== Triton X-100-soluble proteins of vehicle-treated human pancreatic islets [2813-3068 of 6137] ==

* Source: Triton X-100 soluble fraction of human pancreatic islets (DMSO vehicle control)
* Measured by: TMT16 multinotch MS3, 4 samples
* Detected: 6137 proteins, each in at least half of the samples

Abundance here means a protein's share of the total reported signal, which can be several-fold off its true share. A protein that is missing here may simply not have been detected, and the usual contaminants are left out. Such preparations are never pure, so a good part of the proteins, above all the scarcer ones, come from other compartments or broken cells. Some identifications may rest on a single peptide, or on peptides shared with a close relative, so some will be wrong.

2813. Serine/arginine-rich splicing factor 11 (SRSF11): 40 ppm, annotated in: nucleus
2814. Integrin-linked kinase-associated serine/threonine phosphatase 2C (ILKAP): 40 ppm, annotated in: cytoplasm
2815. Polypeptide N-acetylgalactosaminyltransferase 3 (GALNT3): 40 ppm, annotated in: Golgi
2816. cAMP-dependent protein kinase catalytic subunit alpha (PRKACA): 40 ppm, annotated in: cytoplasm and cell membrane
2817. Large ribosomal subunit protein uL15m (MRPL15): 40 ppm, annotated in: mitochondrion
2818. Vacuolar protein sorting-associated protein 33A (VPS33A): 40 ppm, annotated in: cytoplasmic vesicle and late endosome membrane
2819. Citramalyl-CoA lyase, mitochondrial (CLYBL): 40 ppm, annotated in: mitochondrion
2820. Mitochondrial import receptor subunit TOM7 homolog (TOMM7): 40 ppm, annotated in: mitochondrion
2821. Structural maintenance of chromosomes protein 1A (SMC1A): 40 ppm, annotated in: nucleus and chromosome
2822. Scinderin (SCIN): 40 ppm, annotated in: cytoplasm and cytoskeleton
2823. Leucine--tRNA ligase, mitochondrial (LARS2): 40 ppm, annotated in: mitochondrion
2824. Protein FAM114A2 (FAM114A2): 39 ppm
2825. Intraflagellar transport protein 27 homolog (IFT27): 39 ppm, annotated in: cell projection and cilium
2826. U8 snoRNA-decapping enzyme (NUDT16): 39 ppm, annotated in: nucleus and nucleoplasm
2827. Adipogenesis regulatory factor (ADIRF): 39 ppm, annotated in: nucleus
2828. Vitamin K epoxide reductase complex subunit 1-like protein 1 (VKORC1L1): 39 ppm, annotated in: endoplasmic reticulum
2829. Transcription elongation factor SPT5 (SUPT5H): 39 ppm, annotated in: nucleus
2830. Large ribosomal subunit protein mL54 (MRPL54): 39 ppm, annotated in: mitochondrion
2831. Exosome RNA helicase MTR4 (MTREX): 39 ppm, annotated in: nucleus and nucleoplasm
2832. Serine/threonine-protein kinase PAK 4 (PAK4): 39 ppm, annotated in: cytoplasm
2833. Dephospho-CoA kinase domain-containing protein (DCAKD): 39 ppm
2834. Adrenodoxin, mitochondrial (FDX1): 39 ppm, annotated in: mitochondrion
2835. Protein Hook homolog 3 (HOOK3): 39 ppm, annotated in: cytoplasm and cytoskeleton
2836. Cytosolic Fe-S cluster assembly factor NUBP2 (NUBP2): 39 ppm, annotated in: nucleus and cytoplasm
2837. ATP-dependent RNA helicase DDX42 (DDX42): 39 ppm, annotated in: cytoplasm and nucleus
2838. Ras-related protein Rab-7L1 (RAB29): 39 ppm, annotated in: cell membrane and cytoplasm
2839. Homogentisate 1,2-dioxygenase (HGD): 39 ppm
2840. Vesicle transport through interaction with t-SNAREs homolog 1A (VTI1A): 39 ppm, annotated in: cytoplasmic vesicle and Golgi
2841. Peptidyl-prolyl cis-trans isomerase G (PPIG): 39 ppm, annotated in: nucleus
2842. Ran-binding protein 6 (RANBP6): 39 ppm, annotated in: cytoplasm and nucleus
2843. Lithostathine-1-beta (REG1B): 39 ppm, annotated in: secreted
2844. Ubiquitin-like domain-containing CTD phosphatase 1 (UBLCP1): 39 ppm, annotated in: nucleus
2845. ADP-ribose glycohydrolase OARD1 (OARD1): 39 ppm, annotated in: nucleus and nucleoplasm
2846. Optic atrophy 3 protein (OPA3): 39 ppm, annotated in: mitochondrion
2847. General transcription factor IIF subunit 2 (GTF2F2): 39 ppm, annotated in: nucleus
2848. Pre-mRNA-processing factor 40 homolog A (PRPF40A): 39 ppm, annotated in: nucleus
2849. Golgi pH regulator A (GPR89A): 39 ppm, annotated in: Golgi
2850. Treacle protein (TCOF1): 39 ppm, annotated in: nucleus and nucleolus
2851. Leucine-rich repeat transmembrane protein CCDC168 (CCDC168): 39 ppm, annotated in: membrane
2852. N-terminal Xaa-Pro-Lys N-methyltransferase 1 (NTMT1): 39 ppm, annotated in: nucleus
2853. Activating signal cointegrator 1 (TRIP4): 39 ppm, annotated in: nucleus and cytoplasm
2854. Ras-related protein Rab-24 (RAB24): 39 ppm, annotated in: cytoplasm and cytosol
2855. Bifunctional UDP-N-acetylglucosamine 2-epimerase/N-acetylmannosamine kinase (GNE): 39 ppm, annotated in: cytoplasm and cytosol
2856. Deoxycytidylate deaminase (DCTD): 39 ppm
2857. Apoptotic chromatin condensation inducer in the nucleus (ACIN1): 39 ppm, annotated in: nucleus and nucleoplasm
2858. Pituitary tumor-transforming gene 1 protein-interacting protein (PTTG1IP): 39 ppm, annotated in: membrane and cytoplasm
2859. Golgi integral membrane protein 4 (GOLIM4): 38 ppm, annotated in: Golgi and endosome membrane
2860. Small ribosomal subunit protein mS29 (DAP3): 38 ppm, annotated in: mitochondrion
2861. Tudor domain-containing protein 3 (TDRD3): 38 ppm, annotated in: cytoplasm and nucleus
2862. Glutamine amidotransferase-like class 1 domain-containing protein 1 (GATD1): 38 ppm, annotated in: secreted and early endosome
2863. Kunitz-type protease inhibitor 2 (SPINT2): 38 ppm, annotated in: cell membrane and cytoplasm
2864. Protein SSXT (SS18): 38 ppm, annotated in: nucleus
2865. ATPase WRNIP1 (WRNIP1): 38 ppm, annotated in: nucleus and cytoplasm
2866. Ubiquitin-like protein 5 (UBL5): 38 ppm, annotated in: cytoplasm and nucleus
2867. Symplekin (SYMPK): 38 ppm, annotated in: cytoplasm and cytoskeleton
2868. Adhesion G-protein coupled receptor G1 (ADGRG1): 38 ppm, annotated in: cell membrane and secreted
2869. TBC1 domain family member 5 (TBC1D5): 38 ppm, annotated in: endosome membrane and cytoplasmic vesicle
2870. Charged multivesicular body protein 6 (CHMP6): 38 ppm, annotated in: endomembrane system and endosome membrane
2871. Small ribosomal subunit protein mS35 (MRPS35): 38 ppm, annotated in: mitochondrion
2872. Protein FAM177A1 (FAM177A1): 38 ppm
2873. KIF-binding protein (KIFBP): 38 ppm, annotated in: cytoplasm and cytoskeleton
2874. Brefeldin A-inhibited guanine nucleotide-exchange protein 2 (ARFGEF2): 38 ppm, annotated in: cytoplasm and membrane
2875. GPI-anchor transamidase component PIGS (PIGS): 38 ppm, annotated in: endoplasmic reticulum
2876. ADP-ribosylation factor-like protein 15 (ARL15): 38 ppm
2877. ER membrane protein complex subunit 2 (EMC2): 38 ppm, annotated in: endoplasmic reticulum
2878. Electrogenic sodium bicarbonate cotransporter 1 (SLC4A4): 38 ppm, annotated in: basolateral cell membrane and cell membrane
2879. Prolow-density lipoprotein receptor-related protein 1 (LRP1): 38 ppm, annotated in: cell membrane and membrane
2880. Ras-related protein Rab-25 (RAB25): 38 ppm, annotated in: cell membrane and cytoplasmic vesicle
2881. AP-3 complex subunit beta-2 (AP3B2): 38 ppm, annotated in: cytoplasmic vesicle and clathrin-coated vesicle membrane
2882. Flotillin-2 (FLOT2): 38 ppm, annotated in: cell membrane and membrane
2883. Membrane protein FAM174B (FAM174B): 38 ppm, annotated in: cell membrane and Golgi
2884. Peroxisomal membrane protein PEX14 (PEX14): 38 ppm, annotated in: peroxisome
2885. Sister chromatid cohesion protein PDS5 homolog A (PDS5A): 38 ppm, annotated in: nucleus
2886. Endoplasmic reticulum metallopeptidase 1 (ERMP1): 38 ppm, annotated in: endoplasmic reticulum
2887. RING finger protein 214 (RNF214): 38 ppm
2888. Multifunctional protein CAD (CAD): 38 ppm, annotated in: cytoplasm and nucleus
2889. Transmembrane protein 214 (TMEM214): 38 ppm, annotated in: endoplasmic reticulum
2890. Huntingtin (HTT): 38 ppm, annotated in: cytoplasm and nucleus
2891. Ras-related protein Rab-13 (RAB13): 38 ppm, annotated in: cell membrane and cytoplasmic vesicle membrane
2892. Gamma-interferon-inducible lysosomal thiol reductase (IFI30): 38 ppm, annotated in: secreted and lysosome
2893. Vacuolar protein sorting-associated protein 11 homolog (VPS11): 38 ppm, annotated in: endosome and late endosome membrane
2894. Vacuolar protein sorting-associated protein 16 homolog (VPS16): 38 ppm, annotated in: late endosome membrane and lysosome
2895. Pleckstrin homology domain-containing family F member 2 (PLEKHF2): 38 ppm, annotated in: early endosome membrane and endoplasmic reticulum
2896. Synaptic vesicle glycoprotein 2A (SV2A): 38 ppm, annotated in: presynapse and cytoplasmic vesicle
2897. Nuclear pore glycoprotein p62 (NUP62): 38 ppm, annotated in: nucleus and nuclear pore complex
2898. D-glutamate cyclase, mitochondrial (DGLUCY): 38 ppm, annotated in: mitochondrion
2899. Dipeptidyl peptidase 1 (CTSC): 38 ppm, annotated in: lysosome
2900. D-aminoacyl-tRNA deacylase 1 (DTD1): 37 ppm, annotated in: nucleus and cytoplasm
2901. Intercellular adhesion molecule 1 (ICAM1): 37 ppm, annotated in: membrane
2902. Integrin alpha-2 (ITGA2): 37 ppm, annotated in: membrane
2903. Stearoyl-CoA desaturase (SCD): 37 ppm, annotated in: endoplasmic reticulum
2904. NAD-dependent protein deacetylase sirtuin-2 (SIRT2): 37 ppm, annotated in: nucleus and cytoplasm
2905. Rhomboid domain-containing protein 2 (RHBDD2): 37 ppm, annotated in: Golgi
2906. Tyrosine-protein phosphatase non-receptor type 6 (PTPN6): 37 ppm, annotated in: cytoplasm and nucleus
2907. Serine/threonine-protein kinase mTOR (MTOR): 37 ppm, annotated in: lysosome and endoplasmic reticulum
2908. Negative elongation factor B (NELFB): 37 ppm, annotated in: nucleus
2909. Abl interactor 1 (ABI1): 37 ppm, annotated in: cytoplasm and nucleus
2910. Histone PARylation factor 1 (HPF1): 37 ppm, annotated in: chromosome and nucleus
2911. Monocyte differentiation antigen CD14 (CD14): 37 ppm, annotated in: cell membrane and secreted
2912. Ribosyldihydronicotinamide dehydrogenase [quinone] (NQO2): 37 ppm, annotated in: cytoplasm
2913. Protein CASP (CUX1): 37 ppm, annotated in: Golgi
2914. Fructose-1,6-bisphosphatase isozyme 2 (FBP2): 37 ppm, annotated in: cell junction and cytoplasm
2915. Coiled-coil and C2 domain-containing protein 1A (CC2D1A): 37 ppm, annotated in: cytoplasm and nucleus
2916. 3-mercaptopyruvate sulfurtransferase (MPST): 37 ppm, annotated in: cytoplasm and mitochondrion
2917. Pleckstrin homology domain-containing family A member 1 (PLEKHA1): 37 ppm, annotated in: cytoplasm and cell membrane
2918. Endoglin (ENG): 37 ppm, annotated in: cell membrane
2919. Ubiquinone biosynthesis monooxygenase COQ6, mitochondrial (COQ6): 37 ppm, annotated in: mitochondrion and Golgi
2920. Beta-1,4-glucuronyltransferase 1 (B4GAT1): 37 ppm, annotated in: Golgi
2921. Small ribosomal subunit protein uS7m (MRPS7): 37 ppm, annotated in: mitochondrion
2922. Mitochondrial-processing peptidase subunit alpha (PMPCA): 37 ppm, annotated in: mitochondrion
2923. OX-2 membrane glycoprotein (CD200): 37 ppm, annotated in: cell membrane
2924. Tenascin (TNC): 37 ppm, annotated in: secreted and extracellular space
2925. C-Maf-inducing protein (CMIP): 37 ppm, annotated in: nucleus and cytoplasm
2926. GH3 domain-containing protein (GHDC): 37 ppm, annotated in: endoplasmic reticulum and nucleus
2927. FAS-associated factor 1 (FAF1): 37 ppm, annotated in: nucleus
2928. Inhibitor of nuclear factor kappa-B kinase-interacting protein (IKBIP): 37 ppm, annotated in: endoplasmic reticulum
2929. Acyl-coenzyme A thioesterase 9, mitochondrial (ACOT9): 37 ppm, annotated in: mitochondrion
2930. Leucine-rich repeat-containing protein 40 (LRRC40): 37 ppm
2931. Serine/threonine-protein kinase TBK1 (TBK1): 37 ppm, annotated in: cytoplasm
2932. Misshapen-like kinase 1 (MINK1): 37 ppm, annotated in: cytoplasm and postsynaptic density
2933. Nuclear pore complex protein Nup93 (NUP93): 37 ppm, annotated in: nucleus and nuclear pore complex
2934. Transmembrane protein 179B (TMEM179B): 37 ppm, annotated in: membrane
2935. WD repeat-containing protein 37 (WDR37): 37 ppm, annotated in: cytoplasm and nucleus
2936. Kinesin-like protein KIF3B (KIF3B): 37 ppm, annotated in: cytoplasm and cytoskeleton
2937. E3 ubiquitin-protein ligase ZNRF2 (ZNRF2): 37 ppm, annotated in: endosome membrane and lysosome
2938. Large ribosomal subunit protein mL45 (MRPL45): 37 ppm, annotated in: mitochondrion
2939. Tensin-3 (TNS3): 36 ppm, annotated in: cell junction and focal adhesion
2940. Cytosolic Fe-S cluster assembly factor NUBP1 (NUBP1): 36 ppm, annotated in: cytoplasm and nucleus
2941. Protein PET100 homolog, mitochondrial (PET100): 36 ppm, annotated in: membrane and mitochondrion
2942. Semaphorin-4B (SEMA4B): 36 ppm, annotated in: membrane
2943. Coiled-coil domain-containing protein 93 (CCDC93): 36 ppm, annotated in: early endosome
2944. Large ribosomal subunit protein uL3m (MRPL3): 36 ppm, annotated in: mitochondrion
2945. Forkhead box protein K1 (FOXK1): 36 ppm, annotated in: nucleus and cytoplasm
2946. Dehydrogenase/reductase SDR family member 1 (DHRS1): 36 ppm, annotated in: endoplasmic reticulum
2947. Transcription initiation factor IIA subunit 2 (GTF2A2): 36 ppm, annotated in: nucleus
2948. Protein JTB (JTB): 36 ppm, annotated in: membrane and mitochondrion
2949. Tyrosine-protein kinase CSK (CSK): 36 ppm, annotated in: cytoplasm and cell membrane
2950. Isobutyryl-CoA dehydrogenase, mitochondrial (ACAD8): 36 ppm, annotated in: mitochondrion
2951. Plasmalemma vesicle-associated protein (PLVAP): 36 ppm, annotated in: cell membrane and membrane
2952. DNA ligase 3 (LIG3): 36 ppm, annotated in: mitochondrion and nucleus
2953. Protein NDRG3 (NDRG3): 36 ppm
2954. Serine/threonine-protein phosphatase 4 catalytic subunit (PPP4C): 36 ppm, annotated in: cytoplasm and nucleus
2955. Peptidylprolyl isomerase domain and WD repeat-containing protein 1 (PPWD1): 36 ppm, annotated in: nucleus
2956. BRISC and BRCA1-A complex member 2 (BABAM2): 36 ppm, annotated in: cytoplasm and nucleus
2957. Sec1 family domain-containing protein 2 (SCFD2): 36 ppm
2958. SWI/SNF-related matrix-associated actin-dependent regulator of chromatin subfamily A member 5 (SMARCA5): 36 ppm, annotated in: nucleus and chromosome
2959. Syntaxin-binding protein 3 (STXBP3): 36 ppm, annotated in: cytoplasm and cytosol
2960. 1-acyl-sn-glycerol-3-phosphate acyltransferase epsilon (AGPAT5): 36 ppm, annotated in: endoplasmic reticulum and nucleus
2961. F-box only protein 3 (FBXO3): 36 ppm, annotated in: nucleus
2962. Single-stranded DNA-binding protein 3 (SSBP3): 36 ppm, annotated in: nucleus
2963. Guanine nucleotide-binding protein subunit beta-5 (GNB5): 36 ppm, annotated in: membrane
2964. Glutamine synthetase (GLUL): 36 ppm, annotated in: cytoplasm and cytosol
2965. Multiple inositol polyphosphate phosphatase 1 (MINPP1): 36 ppm, annotated in: endoplasmic reticulum and secreted
2966. Cleavage stimulation factor subunit 2 (CSTF2): 36 ppm, annotated in: nucleus
2967. Autophagy protein 5 (ATG5): 36 ppm, annotated in: cytoplasm and preautophagosomal structure membrane
2968. Large ribosomal subunit protein uL29m (MRPL47): 36 ppm, annotated in: mitochondrion
2969. Thioredoxin-related transmembrane protein 2 (TMX2): 36 ppm, annotated in: endoplasmic reticulum and mitochondrion
2970. Molybdopterin synthase sulfur carrier subunit (MOCS2): 36 ppm, annotated in: cytoplasm and cytosol
2971. Zinc finger RNA-binding protein (ZFR): 36 ppm, annotated in: nucleus and cytoplasm
2972. Mitogen-activated protein kinase 13 (MAPK13): 36 ppm
2973. General transcription factor IIF subunit 1 (GTF2F1): 36 ppm, annotated in: nucleus
2974. Heat shock factor-binding protein 1 (HSBP1): 36 ppm, annotated in: nucleus
2975. Insulin-degrading enzyme (IDE): 36 ppm, annotated in: cytoplasm and cytosol
2976. Nuclear factor NF-kappa-B p105 subunit (NFKB1): 35 ppm, annotated in: cytoplasm and nucleus
2977. NAD(P)H dehydrogenase [quinone] 1 (NQO1): 35 ppm, annotated in: cytoplasm and cytosol
2978. Acetyl-CoA carboxylase 1 (ACACA): 35 ppm, annotated in: cytoplasm and cytosol
2979. Thymidylate kinase (DTYMK): 35 ppm
2980. Ribosomal protein uL30-like (RPL7L1): 35 ppm
2981. Long-chain-fatty-acid--CoA ligase 4 (ACSL4): 35 ppm, annotated in: mitochondrion and peroxisome
2982. Exocyst complex component 5 (EXOC5): 35 ppm, annotated in: cytoplasm and midbody
2983. Geranylgeranyl pyrophosphate synthase (GGPS1): 35 ppm, annotated in: cytoplasm and perinuclear region
2984. m-AAA protease-interacting protein 1, mitochondrial (MAIP1): 35 ppm, annotated in: mitochondrion
2985. Ras-related protein Rab-23 (RAB23): 35 ppm, annotated in: cell membrane and cytoplasm
2986. TBC1 domain family member 13 (TBC1D13): 35 ppm, annotated in: membrane and cytoplasm
2987. NHL repeat-containing protein 3 (NHLRC3): 35 ppm, annotated in: secreted
2988. Transducin-like enhancer protein 1 (TLE1): 35 ppm, annotated in: nucleus
2989. H/ACA ribonucleoprotein complex subunit DKC1 (DKC1): 35 ppm, annotated in: nucleus and nucleolus
2990. Ribosome quality control complex subunit NEMF (NEMF): 35 ppm, annotated in: cytoplasm and cytosol
2991. Lariat debranching enzyme (DBR1): 35 ppm, annotated in: nucleus
2992. Synaptotagmin-17 (SYT17): 35 ppm, annotated in: membrane
2993. Mitochondrial antiviral-signaling protein (MAVS): 35 ppm, annotated in: mitochondrion and peroxisome
2994. Protein HEXIM1 (HEXIM1): 35 ppm, annotated in: nucleus and cytoplasm
2995. Selenide, water dikinase 1 (SEPHS1): 35 ppm, annotated in: cell membrane and nucleus
2996. Biogenesis of lysosome-related organelles complex 1 subunit 2 (BLOC1S2): 35 ppm, annotated in: cytoplasm and cytoskeleton
2997. Ketosamine-3-kinase (FN3KRP): 35 ppm
2998. Peroxisomal bifunctional enzyme (EHHADH): 35 ppm, annotated in: peroxisome
2999. Plakophilin-3 (PKP3): 35 ppm, annotated in: nucleus and cell junction
3000. Legumain (LGMN): 35 ppm, annotated in: lysosome
3001. STE20/SPS1-related proline-alanine-rich protein kinase (STK39): 35 ppm, annotated in: cytoplasm and nucleus
3002. Transmembrane and coiled-coil domain-containing protein 3 (TMCO3): 35 ppm, annotated in: membrane
3003. Cyclin-dependent kinase 5 (CDK5): 35 ppm, annotated in: cytoplasm and nucleus
3004. BRI3-binding protein (BRI3BP): 35 ppm, annotated in: mitochondrion
3005. Intracellular hyaluronan-binding protein 4 (HABP4): 35 ppm, annotated in: nucleus and cytoplasm
3006. Small integral membrane protein 20 (SMIM20): 35 ppm, annotated in: mitochondrion and secreted
3007. ATP-binding cassette sub-family C member 3 (ABCC3): 35 ppm, annotated in: basolateral cell membrane and basal cell membrane
3008. Zinc finger CCCH domain-containing protein 18 (ZC3H18): 35 ppm, annotated in: nucleus
3009. Protein canopy homolog 4 (CNPY4): 35 ppm, annotated in: secreted
3010. Cytochrome c oxidase assembly factor 6 homolog (COA6): 35 ppm, annotated in: mitochondrion
3011. Cartilage-associated protein (CRTAP): 35 ppm, annotated in: secreted and extracellular space
3012. Trafficking protein particle complex subunit 12 (TRAPPC12): 35 ppm, annotated in: endoplasmic reticulum and nucleus
3013. RNA-binding protein 10 (RBM10): 34 ppm, annotated in: nucleus
3014. Alkyldihydroxyacetonephosphate synthase, peroxisomal (AGPS): 34 ppm, annotated in: peroxisome
3015. Calcineurin B homologous protein 1 (CHP1): 34 ppm, annotated in: nucleus and cytoplasm
3016. Selenoprotein H (SELENOH): 34 ppm
3017. DNA mismatch repair protein Msh2 (MSH2): 34 ppm, annotated in: nucleus and chromosome
3018. Calcium-independent phospholipase A2-gamma (PNPLA8): 34 ppm, annotated in: endoplasmic reticulum and mitochondrion
3019. Translation initiation factor IF-2, mitochondrial (MTIF2): 34 ppm, annotated in: mitochondrion
3020. Pre-mRNA-processing factor 6 (PRPF6): 34 ppm, annotated in: nucleus and nucleoplasm
3021. DNA-directed RNA polymerase II subunit RPB2 (POLR2B): 34 ppm, annotated in: nucleus
3022. NADP-dependent malic enzyme, mitochondrial (ME3): 34 ppm, annotated in: mitochondrion
3023. 2-Hydroxyacid oxidase 1 (HAO1): 34 ppm, annotated in: peroxisome
3024. Protein timeless homolog (TIMELESS): 34 ppm, annotated in: nucleus and chromosome
3025. Polyglutamine-binding protein 1 (PQBP1): 34 ppm, annotated in: nucleus and cytoplasmic granule
3026. Trafficking protein particle complex subunit 8 (TRAPPC8): 34 ppm, annotated in: Golgi
3027. Tubulin-specific chaperone E (TBCE): 34 ppm, annotated in: cytoplasm and cytoskeleton
3028. Acidic fibroblast growth factor intracellular-binding protein (FIBP): 34 ppm, annotated in: nucleus and endomembrane system
3029. Soluble lamin-associated protein of 75 kDa (FAM169A): 34 ppm, annotated in: nucleus
3030. Small ribosomal subunit protein mS40 (MRPS18B): 34 ppm, annotated in: mitochondrion
3031. F-actin-uncapping protein LRRC16A (CARMIL1): 34 ppm, annotated in: cytoplasm and cytoskeleton
3032. Sideroflexin-3 (SFXN3): 34 ppm, annotated in: mitochondrion
3033. Transcription factor p65 (RELA): 34 ppm, annotated in: nucleus and cytoplasm
3034. MAGUK p55 subfamily member 7 (MPP7): 34 ppm, annotated in: membrane and lateral cell membrane
3035. Ensconsin (MAP7): 34 ppm, annotated in: cytoplasm and perinuclear region
3036. Tapasin (TAPBP): 34 ppm, annotated in: endoplasmic reticulum
3037. Xaa-Pro aminopeptidase 3 (XPNPEP3): 34 ppm, annotated in: mitochondrion and cytoplasm
3038. E3 ubiquitin-protein ligase ARIH1 (ARIH1): 34 ppm, annotated in: cytoplasm and nucleus
3039. Gamma-interferon-inducible protein 16 (IFI16): 34 ppm, annotated in: nucleus and cytoplasm
3040. Histidine--tRNA ligase, mitochondrial (HARS2): 34 ppm, annotated in: mitochondrion
3041. Ceramide transfer protein (CERT1): 34 ppm, annotated in: cytoplasm and Golgi
3042. Synaptogyrin-2 (SYNGR2): 34 ppm, annotated in: cytoplasmic vesicle membrane and cytoplasmic vesicle
3043. Pre-mRNA-splicing factor 38B (PRPF38B): 34 ppm, annotated in: nucleus
3044. Large ribosomal subunit protein uL30m (MRPL30): 34 ppm, annotated in: mitochondrion
3045. Adenylosuccinate lyase (ADSL): 33 ppm
3046. SH3 and PX domain-containing protein 2B (SH3PXD2B): 33 ppm, annotated in: cytoplasm and cell projection
3047. Amphiphysin (AMPH): 33 ppm, annotated in: cytoplasmic vesicle and secretory vesicle
3048. Succinate dehydrogenase assembly factor 4, mitochondrial (SDHAF4): 33 ppm, annotated in: mitochondrion
3049. BAG family molecular chaperone regulator 2 (BAG2): 33 ppm
3050. Serine/threonine-protein kinase Nek1 (NEK1): 33 ppm, annotated in: nucleus and cytoplasm
3051. Peptidyl-prolyl cis-trans isomerase NIMA-interacting 4 (PIN4): 33 ppm, annotated in: nucleus and nucleolus
3052. Ras GTPase-activating-like protein IQGAP2 (IQGAP2): 33 ppm
3053. G-protein-signaling modulator 1 (GPSM1): 33 ppm, annotated in: cytoplasm and cytosol
3054. Histone-lysine N-methyltransferase SETD7 (SETD7): 33 ppm, annotated in: nucleus and chromosome
3055. Charged multivesicular body protein 4a (CHMP4A): 33 ppm, annotated in: cytoplasmic vesicle membrane and late endosome membrane
3056. LanC-like protein 2 (LANCL2): 33 ppm, annotated in: nucleus and cytoplasm
3057. Peptidyl-prolyl cis-trans isomerase C (PPIC): 33 ppm, annotated in: cytoplasm
3058. Plasma protease C1 inhibitor (SERPING1): 33 ppm, annotated in: secreted
3059. Rho-associated protein kinase 1 (ROCK1): 33 ppm, annotated in: cytoplasm and cytoskeleton
3060. Ribonuclease T2 (RNASET2): 33 ppm, annotated in: secreted and lysosome
3061. DnaJ homolog subfamily C member 10 (DNAJC10): 33 ppm, annotated in: endoplasmic reticulum
3062. Apoptosis-associated speck-like protein containing a CARD (PYCARD): 33 ppm, annotated in: cytoplasm and inflammasome
3063. Claudin-3 (CLDN3): 33 ppm, annotated in: cell junction and tight junction
3064. DNA-directed RNA polymerase II subunit RPB1 (POLR2A): 33 ppm, annotated in: nucleus and cytoplasm
3065. Polypyrimidine tract-binding protein 2 (PTBP2): 33 ppm, annotated in: nucleus
3066. WASH complex subunit 3 (WASHC3): 33 ppm, annotated in: early endosome
3067. BAG family molecular chaperone regulator 1 (BAG1): 33 ppm, annotated in: nucleus and cytoplasm
3068. Islet cell autoantigen 1 (ICA1): 33 ppm, annotated in: cytoplasm and cytosol